# PS O-16:1_20:4

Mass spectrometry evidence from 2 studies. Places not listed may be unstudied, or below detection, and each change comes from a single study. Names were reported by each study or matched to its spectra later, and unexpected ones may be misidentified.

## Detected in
  17CM98 cells (Canis lupus familiaris); 1 study
  Abram cells (Canis lupus familiaris); 1 study
  Bliley cells (Canis lupus familiaris); 1 study
  CML10C2 cells (Canis lupus familiaris); 1 study
  CML6M cells (Canis lupus familiaris); 1 study
  CMT12 cells (Canis lupus familiaris); 1 study
  CMT27 cells (Canis lupus familiaris); 1 study
  Cindy-HSA cells (Canis lupus familiaris); 1 study
  DH82 cells (Canis lupus familiaris); 1 study
  Den-HSA cells (Canis lupus familiaris); 1 study
  Gracie cells (Canis lupus familiaris); 1 study
  HMPOS cells (Canis lupus familiaris); 1 study
  McKinley cells (Canis lupus familiaris); 1 study
  Moresco cells (Canis lupus familiaris); 1 study
  Nike cells (Canis lupus familiaris); 1 study
  OS24 cells (Canis lupus familiaris); 1 study
  OSA8 cells (Canis lupus familiaris); 1 study
  PARKS cells (Canis lupus familiaris); 1 study
  STSA-1 cells (Canis lupus familiaris); 1 study
  Tyler1 cells (Canis lupus familiaris); 1 study
  Tyler2 cells (Canis lupus familiaris); 1 study
  bone marrow-derived macrophages (Mus musculus); 1 study

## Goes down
  LPS plus IFNγ vs untreated, in bone marrow-derived macrophages from mice: 1.7-fold (n=4)